**Saccharomyces cerevisiae ALG6 – Dolichyl pyrophosphate Man9GlcNAc2 alpha-1,3-glucosyltransferase**

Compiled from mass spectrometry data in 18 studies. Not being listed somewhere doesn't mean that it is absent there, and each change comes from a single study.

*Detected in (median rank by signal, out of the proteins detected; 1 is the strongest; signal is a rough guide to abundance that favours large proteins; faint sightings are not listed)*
  cultured cells [rank 2000 of 4000 (15 studies, middle half 1500 to 2300)]

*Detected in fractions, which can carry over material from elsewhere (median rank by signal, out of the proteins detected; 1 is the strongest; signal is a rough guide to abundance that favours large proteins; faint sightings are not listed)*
  cultured cells, ER membranes, Elo3 immunoisolation [rank 340 of 2100 (1 study)]
  cultured cells, ER membranes, Rtn1 immunoisolation [rank 530 of 2300 (1 study)]

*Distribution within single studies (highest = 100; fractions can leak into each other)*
  fractions of cultured cells: ER membranes, Rtn1 immunoisolation 100, carbonate-washed membranes 27, crude membranes 12, whole 6
  fractions of cultured cells: 6,000 g pellet 100, 3,000 g pellet 83, 1,000 g pellet 70, 12,000 g pellet 35, down to 24,000 g pellet 10

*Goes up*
  nitrogen limitation (C/N 50) vs carbon limitation [Saccharomyces cerevisiae chemostat cultures at dilution rate 0.2 per hour]: 1.9-fold (n=2)

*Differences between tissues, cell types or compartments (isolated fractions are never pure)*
  Elo3-isolated ER membranes vs whole cell lysate [Saccharomyces cerevisiae cells expressing Elo3 bait grown in SCD complete medium]: 22-fold higher (n=3)
  Rtn1-isolated ER membranes vs whole cell lysate [Saccharomyces cerevisiae cells expressing Rtn1 bait grown in SCD complete medium]: 14-fold higher (n=3)